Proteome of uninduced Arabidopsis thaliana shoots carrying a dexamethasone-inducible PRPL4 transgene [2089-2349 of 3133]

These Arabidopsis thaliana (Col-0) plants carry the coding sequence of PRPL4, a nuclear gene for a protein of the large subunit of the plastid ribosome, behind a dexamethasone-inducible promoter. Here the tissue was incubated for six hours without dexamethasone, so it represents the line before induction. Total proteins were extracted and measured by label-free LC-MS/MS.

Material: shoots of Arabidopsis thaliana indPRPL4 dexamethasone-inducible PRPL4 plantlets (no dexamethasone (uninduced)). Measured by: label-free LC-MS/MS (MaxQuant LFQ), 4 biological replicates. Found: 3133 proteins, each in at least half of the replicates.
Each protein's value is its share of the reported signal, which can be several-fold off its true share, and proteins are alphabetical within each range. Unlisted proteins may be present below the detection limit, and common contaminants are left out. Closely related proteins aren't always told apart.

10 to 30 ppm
{"id": "4CLL5", "description": "Peroxisomal OPC-8:0-CoA ligase 1"}
{"id": "ABC1K1", "description": "Protein ACTIVITY OF BC1 COMPLEX KINASE 1, chloroplastic"}
{"id": "ABCC14", "description": "ABC transporter C family member 14"}
{"id": "ABCF3", "description": "ABC transporter F family member 3"}
{"id": "ABCF4", "description": "ABC transporter F family member 4"}
{"id": "ABCG12/ABCG15", "description": "ABC transporter G family member 12"}
{"id": "ABH1", "description": "Nuclear cap-binding protein subunit 1"}
{"id": "ADF4", "description": "Actin-depolymerizing factor 4"}
{"id": "ADK2", "description": "Adenylate kinase 3"}
{"id": "ADNT1", "description": "Mitochondrial adenine nucleotide transporter ADNT1"}
{"id": "AGD5", "description": "ADP-ribosylation factor GTPase-activating protein AGD5"}
{"id": "AHASS2", "description": "Acetolactate synthase small subunit 2, chloroplastic"}
{"id": "ALDH3H1", "description": "Aldehyde dehydrogenase family 3 member H1"}
{"id": "ALY2", "description": "THO complex subunit 4B"}
{"id": "AMPD", "description": "AMP deaminase"}
{"id": "ARASP", "description": "Membrane metalloprotease ARASP, chloroplastic"}
{"id": "ARF3", "description": "ADP-ribosylation factor 3"}
{"id": "ASA2", "description": "Anthranilate synthase alpha subunit 2, chloroplastic"}
{"id": "ASPG1", "description": "Protein ASPARTIC PROTEASE IN GUARD CELL 1"}
{"id": "AT1G02080", "description": "transcription regulators"}
{"id": "At1g06650", "description": "1-aminocyclopropane-1-carboxylate oxidase homolog 3"}
{"id": "AT1G09490", "description": "NAD(P)-binding Rossmann-fold superfamily protein"}
{"id": "At1g21670", "description": "LOCATED IN: cell wall, plant-type cell wall"}
{"id": "At1g31160", "description": "HISTIDINE TRIAD NUCLEOTIDE-BINDING 2"}
{"id": "At1g33600", "description": "Leucine-rich repeat (LRR) family protein"}
{"id": "At1g41830", "description": "SKU5-similar 6"}
{"id": "At1g47710", "description": "Serpin-ZX"}
{"id": "AT1G48620.1", "description": "high mobility group A5"}
{"id": "At1g50450", "description": "Saccharopine dehydrogenase"}
{"id": "At1g54860", "description": "Glycoprotein membrane precursor GPI-anchored"}
{"id": "At1g57770", "description": "FAD/NAD(P)-binding oxidoreductase family protein"}
{"id": "At1g60070", "description": "AP-1 complex subunit gamma-2"}
{"id": "At1g61900", "description": "Uncharacterized GPI-anchored protein At1g61900"}
{"id": "At1g65230", "description": "Transmembrane protein, putative (DUF2358)"}
{"id": "AT1G69250", "description": "Nuclear transport factor 2 (NTF2) family protein with RNA binding (RRM-RBD-RNP motifs) domain"}
{"id": "At1g79990", "description": "Coatomer subunit beta'-1"}
{"id": "At2g03510", "description": "SPFH/Band 7/PHB domain-containing membrane-associated protein family"}
{"id": "AT2G04039.2", "description": "unknown protein"}
{"id": "At2g05310", "description": "unknown protein"}
{"id": "AT2G07360", "description": "SH3 domain-containing protein"}
{"id": "At2g17695", "description": "UPF0548 protein At2g17695"}
{"id": "AT2G24420", "description": "DNA repair ATPase-related"}
{"id": "At2g25430", "description": "Putative clathrin assembly protein At2g25430"}
{"id": "AT2G26340", "description": "unknown protein"}
{"id": "At2g28430", "description": "unknown protein"}
{"id": "At2g31240", "description": "Tetratricopeptide repeat (TPR)-like superfamily protein"}
{"id": "At2g33410", "description": "RNA-binding (RRM/RBD/RNP motifs) family protein"}
{"id": "AT2G34510.1", "description": "Protein of unknown function, DUF642"}
{"id": "AT2G35830", "description": "unknown protein"}
{"id": "At2g37690", "description": "phosphoribosylaminoimidazole carboxylase, putative / AIR carboxylase, putative"}
{"id": "At2g43630", "description": "FUNCTIONS IN: molecular_function unknown"}
{"id": "At2g45640", "description": "Histone deacetylase complex subunit SAP18"}
{"id": "At2g47380/At5g61310", "description": "Probable cytochrome c oxidase subunit 5C-1"}
{"id": "At3g01520", "description": "Universal stress protein A-like protein"}
{"id": "AT3G04260.1", "description": "plastid transcriptionally active 3"}
{"id": "At3g07680", "description": "Transmembrane emp24 domain-containing protein p24beta2"}
{"id": "AT3G07720.1", "description": "Galactose oxidase/kelch repeat superfamily protein"}
{"id": "AT3G11450.1", "description": "DnaJ domain"}
{"id": "At3g15090", "description": "GroES-like zinc-binding alcohol dehydrogenase family protein"}
{"id": "At3g17930", "description": "unknown protein"}
{"id": "AT3G23570.1", "description": "alpha/beta-Hydrolases superfamily protein"}
{"id": "At3g50270", "description": "HXXXD-type acyl-transferase family protein"}
{"id": "AT3G54760", "description": "dentin sialophosphoprotein-related"}
{"id": "AT3G59870.1", "description": "unknown protein"}
{"id": "At3g60450", "description": "Phosphoglycerate mutase family protein"}
{"id": "AT3G61820.1", "description": "Eukaryotic aspartyl protease family protein"}
{"id": "At4g12590", "description": "Protein of unknown function DUF106, transmembrane"}
{"id": "At4g12830", "description": "alpha/beta-Hydrolases superfamily protein"}
{"id": "AT4G13350", "description": "NSP (nuclear shuttle protein)-interacting GTPase"}
{"id": "AT4G16060.1", "description": "unknown protein"}
{"id": "At4g20830", "description": "Berberine bridge enzyme-like 19"}
{"id": "AT4G21105", "description": "cytochrome-c oxidases"}
{"id": "At4g24330", "description": "Protein of unknown function (DUF1682)"}
{"id": "AT4G24920", "description": "secE/sec61-gamma protein transport protein"}
{"id": "At4g25900", "description": "Galactose mutarotase-like superfamily protein"}
{"id": "AT4G28706", "description": "pfkB-like carbohydrate kinase family protein"}
{"id": "At4g29680", "description": "Alkaline-phosphatase-like family protein"}
{"id": "AT4G30310", "description": "FGGY family of carbohydrate kinase"}
{"id": "AT4G30720.1", "description": "FAD/NAD(P)-binding oxidoreductase family protein"}
{"id": "AT4G33625", "description": "FUNCTIONS IN: molecular_function unknown"}
{"id": "AT4G38810.2", "description": "Calcium-binding EF-hand family protein"}
{"id": "AT4G39040.2", "description": "RNA-binding CRS1 / YhbY (CRM) domain protein"}
{"id": "AT5G02740", "description": "Ribosomal protein S24e family protein"}
{"id": "At5g03900", "description": "Uncharacterized protein At5g03900, chloroplastic"}
{"id": "AT5G10330.3", "description": "histidinol phosphate aminotransferase 1"}
{"id": "At5g12110", "description": "Elongation factor 1-beta 1"}
{"id": "AT5G18420", "description": "unknown protein"}
{"id": "AT5G20060", "description": "alpha/beta-Hydrolases superfamily protein"}
{"id": "At5g27670", "description": "Probable histone H2A.5"}
{"id": "At5g39590", "description": "TLD-domain containing nucleolar protein"}
{"id": "AT5G44720", "description": "Molybdenum cofactor sulfurase family protein"}
{"id": "At5g48790", "description": "Domain of unknown function (DUF1995)"}
{"id": "AT5G54750", "description": "Transport protein particle (TRAPP) component"}
{"id": "At5g57330", "description": "Galactose mutarotase-like superfamily protein"}
{"id": "At5g62140", "description": "unknown protein"}
{"id": "AT5G64130", "description": "cAMP-regulated phosphoprotein 19-related protein"}
{"id": "At5g64380", "description": "Inositol monophosphatase family protein"}
{"id": "At5g65750", "description": "2-oxoglutarate dehydrogenase, E1 component"}
{"id": "At5g65840", "description": "Thioredoxin superfamily protein"}
{"id": "At5g66720", "description": "Probable protein phosphatase 2C 80"}
{"id": "B''BETA/B''GAMMA", "description": "Serine/threonine protein phosphatase 2A regulatory subunit B''beta"}
{"id": "BCA5", "description": "Beta carbonic anhydrase 5, chloroplastic"}
{"id": "BCAT4", "description": "Methionine aminotransferase BCAT4"}
{"id": "BETAA-AD", "description": "Beta-adaptin-like protein A"}
{"id": "BFRUCT3", "description": "Acid beta-fructofuranosidase 3, vacuolar"}
{"id": "BGAL8", "description": "Beta-galactosidase 8"}
{"id": "BRN1", "description": "RNA-binding protein BRN1"}
{"id": "CARK1", "description": "Receptor-like cytoplasmic kinase 1"}
{"id": "CAX1", "description": "Vacuolar cation/proton exchanger 1"}
{"id": "CB5LP", "description": "Cytochrome B5-like protein"}
{"id": "CBF5", "description": "H/ACA ribonucleoprotein complex subunit 4"}
{"id": "CBSCBS2", "description": "SNF1-related protein kinase regulatory subunit gamma-1-like"}
{"id": "CFIS2", "description": "Pre-mRNA cleavage factor Im 25 kDa subunit 2"}
{"id": "CLASP", "description": "CLIP-associated protein"}
{"id": "CML14", "description": "Probable calcium-binding protein CML14"}
{"id": "CPN60B3", "description": "Chaperonin 60 subunit beta 3, chloroplastic"}
{"id": "CRWN1", "description": "Protein CROWDED NUCLEI 1"}
{"id": "CSE", "description": "Caffeoylshikimate esterase"}
{"id": "CSN4", "description": "COP9 signalosome complex subunit 4"}
{"id": "CUL1", "description": "Cullin-1"}
{"id": "CYC1-1", "description": "Cytochrome c1 1, heme protein, mitochondrial"}
{"id": "CYCLASE1", "description": "Cyclase-like protein 1"}
{"id": "CYS4", "description": "Cysteine proteinase inhibitor 4"}
{"id": "DEGP8", "description": "Protease Do-like 8, chloroplastic"}
{"id": "DEK3", "description": "DEK domain-containing chromatin-associated protein 3"}
{"id": "DJA6", "description": "Chaperone protein dnaJ A6, chloroplastic"}
{"id": "DRG3", "description": "Developmentally-regulated G-protein 3"}
{"id": "DSK2A/DSK2B", "description": "Ubiquitin domain-containing protein DSK2a"}
{"id": "DUT", "description": "Deoxyuridine 5'-triphosphate nucleotidohydrolase"}
{"id": "DWF5", "description": "7-dehydrocholesterol reductase"}
{"id": "EIF4B3", "description": "Eukaryotic translation initiation factor 4B3"}
{"id": "EIF4E1", "description": "Eukaryotic translation initiation factor 4E-1"}
{"id": "EIF4G", "description": "Eukaryotic translation initiation factor 4G"}
{"id": "ELF6", "description": "Lysine-specific demethylase ELF6"}
{"id": "ENO3", "description": "Cytosolic enolase 3"}
{"id": "ERD15", "description": "Protein EARLY RESPONSIVE TO DEHYDRATION 15"}
{"id": "FACE1", "description": "CAAX prenyl protease 1 homolog"}
{"id": "FIS1A", "description": "Mitochondrial fission 1 protein A"}
{"id": "FKBP16-1", "description": "Peptidyl-prolyl cis-trans isomerase FKBP16-1, chloroplastic"}
{"id": "FKBP18", "description": "Peptidyl-prolyl cis-trans isomerase FKBP18, chloroplastic"}
{"id": "FKFBP", "description": "6-phosphofructo-2-kinase/fructose-2,6-bisphosphatase"}
{"id": "FLR1", "description": "Leucine-rich repeat protein FLOR 1"}
{"id": "FPS2", "description": "Farnesyl pyrophosphate synthase 2"}
{"id": "FTSHI1", "description": "Probable inactive ATP-dependent zinc metalloprotease FTSHI 1, chloroplastic"}
{"id": "FTSZ2-2", "description": "Cell division protein FtsZ homolog 2-2, chloroplastic"}
{"id": "G6PD5", "description": "Glucose-6-phosphate 1-dehydrogenase 5, cytoplasmic"}
{"id": "GAE6", "description": "UDP-glucuronate 4-epimerase 6"}
{"id": "GGR", "description": "Heterodimeric geranylgeranyl pyrophosphate synthase small subunit, chloroplastic"}
{"id": "GLDH", "description": "L-galactono-1,4-lactone dehydrogenase, mitochondrial"}
{"id": "GLTP1", "description": "Glycolipid transfer protein 1"}
{"id": "GLU2", "description": "Ferredoxin-dependent glutamate synthase 2, chloroplastic"}
{"id": "GLY3", "description": "Persulfide dioxygenase ETHE1 homolog, mitochondrial"}
{"id": "GPAT4", "description": "Glycerol-3-phosphate 2-O-acyltransferase 4"}
{"id": "GSNAP", "description": "Gamma-soluble NSF attachment protein"}
{"id": "GSTF7", "description": "Glutathione S-transferase F7"}
{"id": "GSTU18", "description": "Glutathione S-transferase U18"}
{"id": "GYRBM", "description": "DNA gyrase subunit B, mitochondrial"}
{"id": "HDT3", "description": "Histone deacetylase HDT3"}
{"id": "HPAT1", "description": "Hydroxyproline O-arabinosyltransferase 1"}
{"id": "HSP90-1", "description": "Heat shock protein 90-1"}
{"id": "IDH6", "description": "Isocitrate dehydrogenase [NAD] catalytic subunit 6, mitochondrial"}
{"id": "INVE", "description": "Alkaline/neutral invertase E, chloroplastic"}
{"id": "IQD2", "description": "Protein IQ-DOMAIN 2"}
{"id": "ISS1", "description": "Aromatic aminotransferase ISS1"}
{"id": "ITPK1", "description": "Inositol-tetrakisphosphate 1-kinase 1"}
{"id": "JAL33", "description": "Jacalin-related lectin 33"}
{"id": "JAL5", "description": "Jacalin-related lectin 5"}
{"id": "KIN10", "description": "SNF1-related protein kinase catalytic subunit alpha KIN10"}
{"id": "KING1", "description": "SNF1-related protein kinase regulatory subunit gamma-1"}
{"id": "KOR", "description": "Endoglucanase 25"}
{"id": "LACS6", "description": "Long chain acyl-CoA synthetase 6, peroxisomal"}
{"id": "LKHA4", "description": "Leucine aminopeptidase"}
{"id": "LPA2", "description": "Protein LPA2"}
{"id": "LSM4", "description": "Sm-like protein LSM4"}
{"id": "LYM2", "description": "LysM domain-containing GPI-anchored protein 2"}
{"id": "MAP1A", "description": "Methionine aminopeptidase 1A"}
{"id": "MBS2", "description": "Protein METHYLENE BLUE SENSITIVITY 2"}
{"id": "MDAR4", "description": "Monodehydroascorbate reductase 4, peroxisomal"}
{"id": "MDH2", "description": "Malate dehydrogenase 2, cytoplasmic"}
{"id": "MENB", "description": "1,4-dihydroxy-2-naphthoyl-CoA synthase, peroxisomal"}
{"id": "MIK2", "description": "MDIS1-interacting receptor like kinase 2"}
{"id": "MORC6", "description": "Protein MICRORCHIDIA 6"}
{"id": "MORF8", "description": "Multiple organellar RNA editing factor 8, chloroplastic/mitochondrial"}
{"id": "MPK3", "description": "Mitogen-activated protein kinase 3"}
{"id": "MPK4/MPK11", "description": "Mitogen-activated protein kinase 4"}
{"id": "MRL1", "description": "Pentatricopeptide repeat-containing protein MRL1, chloroplastic"}
{"id": "NAA10", "description": "N-terminal acetyltransferase A complex catalytic subunit NAA10"}
{"id": "OEP80", "description": "Outer envelope protein 80, chloroplastic"}
{"id": "ORP3C", "description": "Oxysterol-binding protein-related protein 3C"}
{"id": "PAE11", "description": "Pectin acetylesterase 11"}
{"id": "PAL1", "description": "Phenylalanine ammonia-lyase 1"}
{"id": "PAS2", "description": "Very-long-chain (3R)-3-hydroxyacyl-CoA dehydratase PASTICCINO 2"}
{"id": "PCR1", "description": "Protein PLANT CADMIUM RESISTANCE 1"}
{"id": "PDS5A", "description": "Sister chromatid cohesion protein PDS5 homolog A"}
{"id": "PFD6", "description": "Prefoldin subunit 6"}
{"id": "PFP-ALPHA2", "description": "Pyrophosphate--fructose 6-phosphate 1-phosphotransferase subunit alpha 2"}
{"id": "PGIP2", "description": "Polygalacturonase inhibitor 2"}
{"id": "PHB1", "description": "Prohibitin-1, mitochondrial"}
{"id": "PIN3", "description": "Auxin efflux carrier component 3"}
{"id": "PP2AB1", "description": "Serine/threonine protein phosphatase 2A 55 kDa regulatory subunit B alpha isoform"}
{"id": "PPD4", "description": "PsbP domain-containing protein 4, chloroplastic"}
{"id": "PPH1", "description": "Protein phosphatase 2C 57"}
{"id": "PPOX2", "description": "Protoporphyrinogen oxidase 2, chloroplastic/mitochondrial"}
{"id": "PRA1B1", "description": "PRA1 family protein B1"}
{"id": "PRF3/PRF5", "description": "Profilin-3"}
{"id": "PRFB1", "description": "Peptide chain release factor PrfB1, chloroplastic"}
{"id": "PRMT11", "description": "Protein arginine N-methyltransferase 1.1"}
{"id": "PRP19A", "description": "Pre-mRNA-processing factor 19 homolog 1"}
{"id": "PRS1", "description": "Ribose-phosphate pyrophosphokinase 1, chloroplastic"}
{"id": "PSAT2", "description": "Phosphoserine aminotransferase 2, chloroplastic"}
{"id": "PTAC14", "description": "Protein PLASTID TRANSCRIPTIONALLY ACTIVE 14"}
{"id": "PTAC5", "description": "Protein disulfide isomerase pTAC5, chloroplastic"}
{"id": "PVA11", "description": "Vesicle-associated protein 1-1"}
{"id": "PYRB", "description": "Aspartate carbamoyltransferase, chloroplastic"}
{"id": "RABA2C/RABA2B", "description": "Ras-related protein RABA2c"}
{"id": "RALFL33/RALF23", "description": "Protein RALF-like 33"}
{"id": "RBCX2", "description": "Chaperonin-like RbcX protein 2, chloroplastic"}
{"id": "RFNR1", "description": "Ferredoxin--NADP reductase, root isozyme 1, chloroplastic"}
{"id": "RGP5", "description": "Probable UDP-arabinopyranose mutase 5"}
{"id": "RLK902", "description": "Probable inactive receptor kinase RLK902"}
{"id": "RLP51", "description": "Receptor-like protein 51"}
{"id": "RPH1", "description": "Protein RESISTANCE TO PHYTOPHTHORA 1, chloroplastic"}
{"id": "RPL18AC", "description": "Large ribosomal subunit protein eL20x"}
{"id": "RPL19B", "description": "Large ribosomal subunit protein eL19z"}
{"id": "RPL19C", "description": "Large ribosomal subunit protein eL19y"}
{"id": "RPL7A", "description": "Large ribosomal subunit protein uL30z"}
{"id": "RPN13", "description": "26S proteasome regulatory subunit RPN13"}
{"id": "RPP8", "description": "Disease resistance protein RPP8"}
{"id": "rps18", "description": "Small ribosomal subunit protein bS18c"}
{"id": "RSZ22", "description": "Serine/arginine-rich splicing factor RSZ22"}
{"id": "SDRA", "description": "Short-chain dehydrogenase/reductase SDRA"}
{"id": "SEC221", "description": "25.3 kDa vesicle transport protein SEC22-1"}
{"id": "SEC8", "description": "Exocyst complex component SEC8"}
{"id": "SKL1", "description": "Probable inactive shikimate kinase like 1, chloroplastic"}
{"id": "SS2", "description": "Starch synthase 2, chloroplastic/amyloplastic"}
{"id": "SS3", "description": "Starch synthase 3, chloroplastic/amyloplastic"}
{"id": "SSL10", "description": "Protein STRICTOSIDINE SYNTHASE-LIKE 10"}
{"id": "STN7", "description": "Serine/threonine-protein kinase STN7, chloroplastic"}
{"id": "STN8", "description": "Serine/threonine-protein kinase STN8, chloroplastic"}
{"id": "STR4A", "description": "Rhodanese-like domain-containing protein 4A, chloroplastic"}
{"id": "SUMO2", "description": "Small ubiquitin-related modifier 2"}
{"id": "SYP132", "description": "Syntaxin-132"}
{"id": "TAF5", "description": "Transcription initiation factor TFIID subunit 5"}
{"id": "TAT", "description": "Tyrosine aminotransferase"}
{"id": "TFCB", "description": "Tubulin-folding cofactor B"}
{"id": "TOL1", "description": "TOM1-like protein 1"}
{"id": "TOL9", "description": "TOM1-like protein 9"}
{"id": "TOM2A", "description": "Tobamovirus multiplication protein 2A"}
{"id": "TUBA1", "description": "Tubulin alpha-1 chain"}
{"id": "UBP13", "description": "Ubiquitin C-terminal hydrolase 13"}
{"id": "UGGT", "description": "UDP-glucose:glycoprotein glucosyltransferase"}
{"id": "UGT71B1", "description": "UDP-glycosyltransferase 71B1"}
{"id": "UGT85A2", "description": "UDP-glycosyltransferase 85A2"}
{"id": "UREG", "description": "Urease accessory protein G"}
{"id": "USP", "description": "UDP-sugar pyrophosphorylase"}
{"id": "UXS1", "description": "UDP-glucuronic acid decarboxylase 1"}
{"id": "VHA-a2", "description": "V-type proton ATPase subunit a2"}
{"id": "VIP1", "description": "Inositol hexakisphosphate and diphosphoinositol-pentakisphosphate kinase VIP1"}
{"id": "VSP2", "description": "Vegetative storage protein 2"}
{"id": "WAT1", "description": "Protein WALLS ARE THIN 1"}
{"id": "WCRKC1", "description": "Thioredoxin-like 3-1, chloroplastic"}